Mus musculus TLE family member 5 (Tle5)

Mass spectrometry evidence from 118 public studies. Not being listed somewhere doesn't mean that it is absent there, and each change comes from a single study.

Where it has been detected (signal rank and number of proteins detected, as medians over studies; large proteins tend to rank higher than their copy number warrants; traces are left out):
• kidney glomerulus; #1300 of 8800 (1 study)
• MIN6 cells; #1900 of 8300 (1 study)
• glomerulus; #2200 of 6300 (3 studies, 1500 to 3700)
• mast cells; #2500 of 6600 (1 study)
• Hepa 1-6 cells; #2800 of 7800 (1 study)
• bone marrow inflammatory monocytes; #2800 of 6700 (1 study)
• cortex; #2900 of 6700 (1 study)
• lung tumor; #2400 of 4400 (1 study)
• pancreatic epithelial cells; #2700 of 5400 (1 study)
• cortical neurons; #3300 of 7700 (2 studies, 2100 to 4400)
• cytotoxic T cells; #3000 of 6600 (1 study)
• neural progenitor cells; #3000 of 6300 (1 study)
• inhibitory forebrain neurons; #2400 of 3800 (1 study)
• spinal cord stem cell cultures; #3500 of 7700 (1 study)
• embryonic stem cells; #3300 of 6600 (6 studies, 3200 to 5000)
• CD4+ T cells; #3300 of 6600 (6 studies, 2800 to 4100)
• primary neurons; #3900 of 9200 (1 study)
• thymus; #3600 of 7900 (2 studies, 3100 to 4200)
• microglia; #3300 of 6300 (5 studies, 2800 to 5200)
• retina; #3300 of 6100 (2 studies, 3100 to 3500)
• embryonic cerebral cortex; #3300 of 6200 (2 studies, 2200 to 4500)
• ovary; #3600 of 6900 (2 studies, 2900 to 4200)
• immortalized bone marrow-derived macrophages; #3100 of 5100 (1 study)
• CD8+ T cells; #3700 of 7100 (3 studies, 2600 to 5200)
• pluripotent stem cells; #3700 of 7000 (1 study)
• stomach; #4000 of 7700 (2 studies, 3900 to 4000)
• C2C12 cells; #3700 of 6100 (2 studies, 3200 to 4200)
• hippocampal neurons; #4100 of 7300 (2 studies, 4000 to 4200)
• blood progenitor cells; #4400 of 8300 (1 study)
• posterior presomitic mesoderm; #4100 of 7400 (1 study)
• hippocampus; #3900 of 6500 (7 studies, 2200 to 4200)
• brain; #4300 of 7800 (7 studies, 3500 to 4900)
• γδT17 cells; #3800 of 6100 (1 study)
• muscle stem cells; #3800 of 5800 (2 studies, 3200 to 4300)
• cerebellum; #4000 of 6600 (5 studies, 2300 to 4400)
• pancreatic islets; #4200 of 7200 (2 studies, 3900 to 4500)
• astrocytes; #4000 of 6400 (2 studies, 3100 to 4800)
• gonadal white adipocytes; #4400 of 7600 (1 study)
• spermatogonia; #4300 of 7300 (1 study)
• kidney tubules; #4100 of 6600 (1 study)
• somites; #4500 of 7800 (1 study)
• dorsal root ganglion; #4800 of 8800 (2 studies, 4400 to 5100)
• large intestine; #4400 of 7300 (1 study)
• T cells; #4400 of 7400 (1 study)
• glomeruli; #5100 of 9700 (1 study)
• spleen; #4800 of 8300 (3 studies, 4500 to 5900)
• hypothalamus; #4200 of 6600 (2 studies, 3700 to 4800)
• liver; #4600 of 7500 (8 studies, middle half 3900 to 5100)
• thalamus; #5000 of 8800 (1 study)
• heart; #4100 of 6000 (3 studies, 3400 to 4200)
• colon; #5300 of 9400 (2 studies, 4700 to 5900)
• podocytes; #4700 of 7400 (1 study)
• intestine; #4900 of 8000 (1 study)
• kidney; #4900 of 7800 (4 studies, 3100 to 6100)
• embryonic fibroblasts; #4600 of 6900 (3 studies, 4400 to 5600)
• anterior presomitic mesoderm; #4900 of 7500 (1 study)
• cerebral cortex; #4800 of 7200 (3 studies, 4400 to 5300)
• spinal cord macrophages; #5200 of 8400 (1 study)
• pancreas; #5100 of 7900 (1 study)
• Th2 cells; #5000 of 7200 (1 study)
• testis; #5300 of 7800 (2 studies, 4900 to 5700)
• mammary xenograft tumor (Homo sapiens with Mus musculus); #5500 of 8100 (1 study)

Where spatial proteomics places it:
• cytoplasm (UniProt gives nucleus); liver

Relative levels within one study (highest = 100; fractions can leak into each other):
• brain 100, liver 72, kidney 54
• small intestine 100, brain 72, stomach 62, liver 58, down to kidney 35
• fractions of neural stem cells: cytosol 100, whole 77, nucleus 24

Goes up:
• high-fat diet-induced obesity vs chow-fed control [inguinal white adipose tissue of adult male C57BL/6J mice]: 2.5× (n=5)
• p62 S351A knock-in vs p62 wild type, both with hepatocyte Atg7 knockout [cytoplasmic fraction of livers from 3-month-old C57BL/6 mice]: 5.3×

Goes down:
• LPS and IL-4 (24 h) vs naive [CD19+ B cells sorted from lymph nodes of adult C57BL/6 mice]: 3.7× (n=3)
• anti-CD40 (40 h) vs naive [B cells purified from lymph nodes of adult C57BL/6 mice]: 3.9× (n=3)
• anti-IgM (40 h) vs naive [B cells purified from lymph nodes of adult C57BL/6 mice]: 2× (n=3)
• anti-IgM + anti-CD40 (40 h) vs naive [B cells purified from lymph nodes of adult C57BL/6 mice]: 1.7× (n=3)
• anti-IgM + anti-CD40 + IL-4 (40 h) vs naive [B cells purified from lymph nodes of adult C57BL/6 mice]: 3.4× (n=3)
• anti-IgM + IL-4 (40 h) vs naive [B cells purified from lymph nodes of adult C57BL/6 mice]: 2.1× (n=3)
• CD3/CD28 activation for 24 h vs non-stimulated, empty vector [primary CD4+ T cells from mice transduced with an empty vector]: 1.9× (n=4)
• CD3/CD28 activation for 48 h vs non-stimulated, empty vector [primary CD4+ T cells from mice transduced with an empty vector]: 1.8× (n=4)
• CD3/CD28 stimulation for 48 h vs not stimulated, Foxk1 knockout [CD8+ T cells from wild-type mice]: 3.9× (n=4)
• Usp30 knockout vs wild type, both restimulated with anti-CD3 for 4.5 h [in vitro activated cytotoxic T lymphocytes from mouse, maintained in IL-2]: 1.7× (n=4)
• 48 h of epiblast-like cell induction vs untreated [mouse embryonic stem cells (E14TG2a) differentiated towards epiblast-like cells]: 2.4× (n=4)
• epiblast-like cells (48 h differentiation) vs naive embryonic stem cells, both wild type [epiblast-like cells differentiated for 48 h from mouse J1 embryonic stem cells vs naive mouse J1 embryonic stem cells cultured in 2i/LIF]: 3.9× (n=3)
• cyclopiazonic acid (36 h) vs untreated [cranial motor neurons induced from mouse embryonic stem cells]: 1.3× (n=2)
• Lrrc58 siRNA A vs scramble siRNA [primary hepatocytes isolated from mouse liver, cultured]: 1.5× (n=5)
• Lrrc58 siRNA B vs scramble siRNA [primary hepatocytes isolated from mouse liver, cultured]: 1.7× (n=5)
• 4 weeks vs 1 week of age [kidney of C57BL/6J mice]: 1.8× (n=10)
• Coasy ASO vs control ASO, both on CDAHFD [liver of mice]: 1.5× (n=6)
• 450 mOsm/l medium vs 350 mOsm/l control, both at 37 °C [quiescent primary lung fibroblasts from mice, grown to confluence in culture]: 1.5× (n=2)
• IL-4 vs untreated [cultured primary mouse mast cells]: 1.6× (n=4)
• IgE and IL-4 vs untreated [cultured primary mouse mast cells]: 1.6× (n=4)
• Pkp2 conditional knockout vs control [right ventricle of mice]: 1.3× (n=5)
• zygotene vs leptotene spermatocytes [sorted male germ cells from mouse testis]: 7.1× (n=3)

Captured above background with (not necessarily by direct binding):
• PSD95 intrabody-TurboID vs control TurboID, AppNL-G-F mice, 6 months [biotinylated proteins captured from hippocampal CA1 pyramidal neurons of mice]: quantified only in APP 6m PSD95 (n=4)

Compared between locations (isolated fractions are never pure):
• kidney vs brain [Mus musculus]: 1.9× lower (n=2)
• liver vs brain [Mus musculus]: 1.4× lower (n=2)
• lung vs liver, ZT7 [Mus musculus nuclear extract]: 1.7× lower (n=3)
• nucleus vs whole cell input [mouse neural stem cells]: 3.2× lower (n=4)
• nucleus vs cytosol [mouse neural stem cells]: 4.1× lower (n=4)
• pDC vs cDC2 [Mus musculus]: 4× higher (n=4)